tRNA/rRNA methyltransferase SpoU type domain-containing protein (CELE_T14B4.1), Caenorhabditis elegans [Q22484]

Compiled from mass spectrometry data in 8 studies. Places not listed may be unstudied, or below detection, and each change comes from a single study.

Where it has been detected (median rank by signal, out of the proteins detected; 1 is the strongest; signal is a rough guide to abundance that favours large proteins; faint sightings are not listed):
- young adult: rank 1400 of 5400 (1 study)
- whole animal: rank 2800 of 5500 (2 studies, 2500 to 3000)
- whole organism: rank 3400 of 5300 (1 study)

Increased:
- whole adult Caenorhabditis elegans worms fed E. coli HT115; ncl-1 RNAi vs control RNAi at adult day 2: 1.6-fold (n=5)
- whole adult Caenorhabditis elegans worms fed E. coli HT115; ncl-1 RNAi vs control RNAi at adult day 6: 1.8-fold (n=5)
- whole adult Caenorhabditis elegans worms fed E. coli HT115; ncl-1 RNAi vs control RNAi at adult day 12: 1.9-fold (n=5)

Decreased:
- whole L1 larvae of Caenorhabditis elegans (wild type N2); UV-B (60 mJ/cm2, 6 h) vs mock treatment: 1.8-fold (n=5)
- whole L1 larvae of Caenorhabditis elegans lin-52(n771) mutants; UV-B (60 mJ/cm2, 6 h) vs mock treatment: 1.7-fold (n=5)
- insoluble protein aggregates from Caenorhabditis elegans; day 6 vs day 0, wild type: 1.6-fold (n=3)

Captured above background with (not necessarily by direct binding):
- antiserum co-immunoprecipitations from lysate of mixed-stage Caenorhabditis elegans worms; Sip1 pull-down vs pre-immune serum control, at 20 °C: quantified only in Sip1 20 °C (n=3)
- antiserum co-immunoprecipitations from lysate of mixed-stage Caenorhabditis elegans worms; Hsp16.2 pull-down vs pre-immune serum control, at 20 °C: quantified only in Hsp16.2 20 °C (n=3)